# Probable chemotaxis protein (PA3349), Pseudomonas aeruginosa

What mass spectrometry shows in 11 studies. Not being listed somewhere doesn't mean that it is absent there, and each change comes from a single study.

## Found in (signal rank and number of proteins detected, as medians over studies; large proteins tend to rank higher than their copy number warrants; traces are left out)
• cultured cells (Pseudomonas aeruginosa with Pseudomonas phage WCHPA-P1) [rank 340 of 3400 (1 study)]
• cultured cells [rank 370 of 3100 (8 studies, middle half 320 to 490)]
• cultured cells (Pseudomonas aeruginosa with Pseudomonas phage phiKZ) [rank 460 of 3000 (2 studies, 380 to 530)]
• intracellular in epithelial cells (Pseudomonas aeruginosa with Homo sapiens) [rank 1000 of 4200 (1 study)]

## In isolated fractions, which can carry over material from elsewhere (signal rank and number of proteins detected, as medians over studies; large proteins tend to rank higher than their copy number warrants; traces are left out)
• cultured cells, extracellular vesicles [rank 490 of 1800 (1 study)]